Title: LOC100817971 Large ribosomal subunit protein uL15/eL18 domain-containing protein, Glycine max

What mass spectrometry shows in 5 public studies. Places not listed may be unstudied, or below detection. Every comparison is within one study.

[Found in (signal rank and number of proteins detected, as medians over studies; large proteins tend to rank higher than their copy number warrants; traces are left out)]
* tofu  no. 420 of 1300 (1 study)
* alternative protein food  no. 850 of 4300 (1 study)
* root  no. 1200 of 5500 (1 study)
* radicle  no. 1200 of 3100 (1 study)
* leaf  no. 4000 of 7200 (1 study)